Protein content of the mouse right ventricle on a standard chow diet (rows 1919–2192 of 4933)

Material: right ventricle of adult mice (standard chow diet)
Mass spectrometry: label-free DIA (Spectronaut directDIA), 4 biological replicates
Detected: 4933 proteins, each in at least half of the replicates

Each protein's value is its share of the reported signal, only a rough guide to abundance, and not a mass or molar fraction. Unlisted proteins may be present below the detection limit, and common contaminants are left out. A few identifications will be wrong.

Rank	Gene	Accession	Amount (ppm)	Detected in
1919	Khdrbs1	Q60749	14	4/4
1920	Rab5b	P61021	14	4/4
1921	Dars2	Q8BIP0	14	4/4
1922	Shmt1	P50431	14	4/4
1923	Hspb3	Q9QZ57	14	4/4
1924	Tmem70	Q921N7	14	4/4
1925	Naalad2	Q9CZR2	14	4/4
1926	Copb2	O55029	14	4/4
1927	Mapkapk2	P49138	14	4/4
1928	Lrrc59	Q922Q8	14	4/4
1929	Lias	Q99M04	14	4/4
1930	Mrpl32	Q9DCI9	14	4/4
1931	Hpcal1	P62748	14	4/4
1932	Uba3	Q8C878	14	4/4
1933	Tns2	Q8CGB6	14	4/4
1934	Esam	Q925F2	14	4/4
1935	Faf1	P54731	14	4/4
1936	Nt5c2	Q3V1L4	14	4/4
1937	Mrps18a	Q99N85	14	4/4
1938	Mcur1	Q9CXD6	14	4/4
1939	Cd300lg	Q1ERP8	14	4/4
1940	Cnn3	Q9DAW9	14	4/4
1941	Trmu	Q9DAT5	14	4/4
1942	Hdgfl3	Q9JMG7	14	4/4
1943	Cobll1	Q3UMF0	14	4/4
1944	Hmgb3	O54879	14	4/4
1945	Map7d1	A2AJI0	14	4/4
1946	Rhog	P84096	14	4/4
1947	Arpc5	Q9CPW4	14	4/4
1948	Cmpk2	Q3U5Q7	14	4/4
1949	Pcyt1a	P49586	14	4/4
1950	Fhod3	A0AAQ4VMT4	14	4/4
1951	Snu13	Q9D0T1	14	4/4
1952	Ubxn8	Q9QZ49	14	4/4
1953	Cdipt	Q8VDP6	14	4/4
1954	Ints1	Q6P4S8	14	4/4
1955	Hacd2	Q9D3B1	14	4/4
1956	Mcts1	Q9DB27	14	4/4
1957	Nudt19	P11930	14	4/4
1958	Them4	Q3UUI3	14	4/4
1959	Ssr4	Q62186	14	4/4
1960	Fmo2	Q8K2I3	14	4/4
1961	Rpl39	P62892	14	4/4
1962	Gps1	Q99LD4	14	4/4
1963	Comtd1	Q8BIG7	14	4/4
1964	Mrpl44	Q9CY73	14	4/4
1965	Stat5a	P42230	14	4/4
1966	Cdh5	P55284	14	4/4
1967	Tmod3	Q9JHJ0	13	4/4
1968	Sdhaf1	Q3U276	13	4/4
1969	Ctnnd1	P30999	13	4/4
1970	Poldip2	Q91VA6	13	4/4
1971	Dnajb2	Q9QYI5	13	4/4
1972	Clint1	Q5SUH6	13	4/4
1973	Safb2	Q80YR5	13	4/4
1974	Psmb3	Q9R1P1	13	4/4
1975	Cct6a	P80317	13	4/4
1976	Kcnj11	Q61743	13	4/4
1977	Lrrc57	Q9D1G5	13	4/4
1978	Oat	P29758	13	4/4
1979	Cat	P24270	13	4/4
1980	Dnajc28	Q8VCE1	13	4/4
1981	Parl	Q5XJY4	13	4/4
1982	Tnpo1	Q8BFY9	13	4/4
1983	Ipo7	Q9EPL8	13	4/4
1984	Pfkp	Q9WUA3	13	4/4
1985	Ndufaf5	A2APY7	13	4/4
1986	Rida	P52760	13	4/4
1987	Ppp3r1	Q63810	13	4/4
1988	Hsd17b11	Q9EQ06	13	4/4
1989	Eng	Q63961	13	4/4
1990	Trip10	Q8CJ53	13	4/4
1991	Nubpl	Q9CWD8	13	4/4
1992	Dync1li2	Q6PDL0	13	4/4
1993	Cops5	O35864	13	4/4
1994	Trim28	Q62318	13	4/4
1995	Snx12	O70493	13	4/4
1996	Ppp1r12c	F6XWD4	13	4/4
1997	Vps4a	Q8VEJ9	13	4/4
1998	Isca1	Q9D924	13	4/4
1999	Dazap1	Q9JII5	13	4/4
2000	Atp6v1e1	P50518	13	4/4
2001	Ighg2b	A0A075B5P3	13	4/4
2002	Coro1a	O89053	13	4/4
2003	Mrpl2	Q9D773	13	4/4
2004	Igbp1	Q61249	13	4/4
2005	Prep	Q9QUR6	13	4/4
2006	Czib	Q8BHG2	13	4/4
2007	Cttn	Q60598	13	4/4
2008	Aldh1l2	Q8K009	13	4/4
2009	Phkb	Q7TSH2	13	4/4
2010	Fetub	Q9QXC1	13	4/4
2011	Srsf4	Q8VE97	13	4/4
2012	Tor1aip1	Q921T2	13	4/4
2013	E0CYV9	E0CYV9	13	3/4
2014	Ckap5	A0A0R4J0K2	13	4/4
2015	Emc1	Q8C7X2	13	4/4
2016	Pdlim4	P70271	13	4/4
2017	Plpp3	Q99JY8	13	4/4
2018	Pals2	Q9JLB0	13	4/4
2019	Mrps24	Q9CQV5	13	4/4
2020	Pfdn5	Q9WU28	13	4/4
2021	Rbp1	Q00915	13	4/4
2022	Mrps14	Q9CR88	13	4/4
2023	Hyou1	Q9JKR6	13	4/4
2024	Gmfb	Q9CQI3	13	4/4
2025	Serpinb9	O08797	13	4/4
2026	Ruvbl2	Q9WTM5	13	4/4
2027	Pea15	Q62048	13	4/4
2028	Vtn	P29788	13	4/4
2029	Psmd7	P26516	13	4/4
2030	Psmb5	O55234	13	4/4
2031	Hmbs	P22907	13	4/4
2032	Rasip1	Q3U0S6	13	4/4
2033	Ngp	O08692	13	4/4
2034	Atp2a1	Q8R429	13	4/4
2035	Arhgdib	Q61599	13	4/4
2036	Uggt1	Q6P5E4	13	4/4
2037	Brox	Q8K2Q7	13	4/4
2038	Nploc4	A0A991EQV5	13	4/4
2039	Ears2	Q9CXJ1	13	4/4
2040	Mfap2	P55002	13	4/4
2041	Mrps21	P58059	13	4/4
2042	Cd38	P56528	13	4/4
2043	Actl6a	Q9Z2N8	13	4/4
2044	Itga1	Q3V3R4	13	4/4
2045	Tjp1	B9EHJ3	13	4/4
2046	Tmem43	Q9DBS1	13	4/4
2047	Cmtr1	Q9DBC3	13	4/4
2048	Sh3glb2	Q8R3V5	13	4/4
2049	Mrpl14	Q9D1I6	13	4/4
2050	Ivns1abp	Q920Q8	13	4/4
2051	Rilp	Q5ND29	12	4/4
2052	Upf1	Q9EPU0	12	4/4
2053	Metap2	O08663	12	4/4
2054	Phospho1	Q8R2H9	12	4/4
2055	Ppp1r12a	Q9DBR7	12	4/4
2056	Ogt	Q8CGY8	12	4/4
2057	Ank2	Q8C8R3	12	4/4
2058	Stt3a	P46978	12	4/4
2059	Mug1	P28665	12	4/4
2060	Tsc22d1	P62500	12	4/4
2061	Vbp1	P61759	12	4/4
2062	S100a4	P07091	12	4/4
2063	Pin1	Q9QUR7	12	4/4
2064	Dhrs7b	Q99J47	12	4/4
2065	Txnrd2	Q9JLT4	12	4/4
2066	Tecrl	Q8BFZ1	12	4/4
2067	Nppa	P05125	12	4/4
2068	Fbl	P35550	12	4/4
2069	Ttc19	Q8CC21	12	4/4
2070	Tmem38b	Q9DAV9	12	4/4
2071	Lancl2	Q9JJK2	12	4/4
2072	Ago2	Q8CJG0	12	4/4
2073	Txndc5	Q91W90	12	4/4
2074	Myo5a	Q99104	12	4/4
2075	Kctd12	A0A0R4J2B2	12	4/4
2076	Ilf2	Q9CXY6	12	4/4
2077	Abhd16a	Q9Z1Q2	12	4/4
2078	Ablim2	E9Q4K0	12	4/4
2079	Farsa	Q8C0C7	12	4/4
2080	Inhca	Q9DBD0	12	4/4
2081	Fars2	Q99M01	12	4/4
2082	Slc25a22	Q9D6M3	12	4/4
2083	Gna13	P27601	12	4/4
2084	Tars3	Q8BLY2	12	4/4
2085	Egln1	Q91YE3	12	4/4
2086	Enah	Q03173	12	4/4
2087	Pdap1	Q3UHX2	12	4/4
2088	Dhrs7	Q9CXR1	12	4/4
2089	Stub1	Q9WUD1	12	4/4
2090	Esyt1	Q3U7R1	12	4/4
2091	Prkag1	O54950	12	4/4
2092	Sf1	E9Q4Q2	12	4/4
2093	Uchl5	Q9WUP7	12	4/4
2094	Slc3a2	P10852	12	4/4
2095	Mrpl21	Q9D1N9	12	4/4
2096	Cpa3	P15089	12	4/4
2097	Pgrmc1	O55022	12	4/4
2098	Cnn2	Q08093	12	4/4
2099	Tbc1d4	Q8BYJ6	12	4/4
2100	Arpc1b	Q9WV32	12	4/4
2101	Ndrg1	Q62433	12	4/4
2102	Stk24	Q99KH8	12	4/4
2103	Trappc3	O55013	12	4/4
2104	Tmem223	Q9CQE2	12	4/4
2105	Prmt1	Q9JIF0	12	4/4
2106	Itgb5	O70309	12	4/4
2107	Pdcd10	Q8VE70	12	4/4
2108	Cyth1	Q9QX11	12	4/4
2109	Sympk	Q80X82	12	4/4
2110	Iqgap1	Q9JKF1	12	4/4
2111	Hmgb2	P30681	12	4/4
2112	Tmed1	Q3V009	12	4/4
2113	Phyh	O35386	12	4/4
2114	Dcps	Q9DAR7	12	4/4
2115	Ctps1	P70698	12	4/4
2116	Slc25a51	Q5HZI9	12	4/4
2117	Lactb2	Q99KR3	12	4/4
2118	Snx1	Q9WV80	12	4/4
2119	Col18a1	P39061	12	4/4
2120	Fbxo40	P62932	12	4/4
2121	Mrps28	Q9CY16	12	4/4
2122	Vta1	Q9CR26	12	4/4
2123	Gpcpd1	Q8C0L9	12	4/4
2124	Emc7	Q9EP72	12	4/4
2125	Atp5if1	E9PV44	12	4/4
2126	Spcs2	Q9CYN2	12	4/4
2127	Galt	Q03249	12	4/4
2128	Pml	Q60953	12	4/4
2129	Ubac1	Q8VDI7	12	4/4
2130	Abcf1	Q6P542	12	4/4
2131	Dpp3	Q99KK7	12	4/4
2132	H2-D1	P01899	12	4/4
2133	Maoa	Q64133	12	4/4
2134	Ifitm2	Q99J93	12	4/4
2135	Thop1	Q8C1A5	12	4/4
2136	Mbnl1	Q9JKP5	12	4/4
2137	Lpcat3	Q91V01	11	4/4
2138	Ptpmt1	Q66GT5	11	4/4
2139	Cd163	Q2VLH6	11	4/4
2140	Clasp1	A0A087WNW8	11	4/4
2141	Tigar	Q8BZA9	11	4/4
2142	Rbm39	Q8VH51	11	4/4
2143	Urod	P70697	11	4/4
2144	Twf2	Q9Z0P5	11	4/4
2145	Tmem14c	Q9CQN6	11	4/4
2146	Kxd1	Q80XH1	11	3/4
2147	S100a8	P27005	11	4/4
2148	Dip2b	Q3UH60	11	4/4
2149	Ace	P09470	11	4/4
2150	Tmem126b	Q9D1R1	11	4/4
2151	Ppp6r3	Q922D4	11	4/4
2152	Mars1	E9QB02	11	4/4
2153	Csde1	Q91W50	11	4/4
2154	Huwe1	Q7TMY8	11	4/4
2155	Ube2d1	P61080	11	4/4
2156	Arfgap2	Q99K28	11	4/4
2157	Plcd1	Q8R3B1	11	4/4
2158	Nup155	Q99P88	11	4/4
2159	Apoc1	P34928	11	4/4
2160	Inppl1	Q6P549	11	4/4
2161	Cnot10	A0A5F8MPB8	11	4/4
2162	Efl1	Q8C0D5	11	4/4
2163	Rnf214	Q8BFU3	11	4/4
2164	Sntb2	Q61235	11	4/4
2165	Fubp1	A0A0G2JGW9	11	4/4
2166	Celf1	P28659	11	4/4
2167	Mlf1	Q8JZS2	11	4/4
2168	Ctsf	Q9R013	11	4/4
2169	Fhl3	Q9R059	11	4/4
2170	Ank1	Q02357	11	4/4
2171	Ctsb	P10605	11	4/4
2172	Tpd52	Q62393	11	4/4
2173	Slc8a2	Q8K596	11	4/4
2174	Dctn4	Q8CBY8	11	4/4
2175	Tomm40l	Q9CZR3	11	4/4
2176	Akap12	Q9WTQ5	11	4/4
2177	Preb	Q9WUQ2	11	4/4
2178	Wasl	Q91YD9	11	4/4
2179	Tpp2	Q64514	11	4/4
2180	Pitpnm1	O35954	11	3/4
2181	Pdlim3	O70209	11	4/4
2182	Gnai2	P08752	11	4/4
2183	Prdx4	O08807	11	4/4
2184	Slc29a1	Q9JIM1	11	4/4
2185	Cacybp	Q9CXW3	11	4/4
2186	Kank3	Q9Z1P7	11	4/4
2187	Vldlr	P98156	11	4/4
2188	Glrx3	Q9CQM9	11	4/4
2189	Thbs1	Q80YQ1	11	4/4
2190	Cul1	Q9WTX6	11	4/4
2191	Tmem30a	Q8VEK0	11	4/4
2192	Rps6ka3	P18654	11	4/4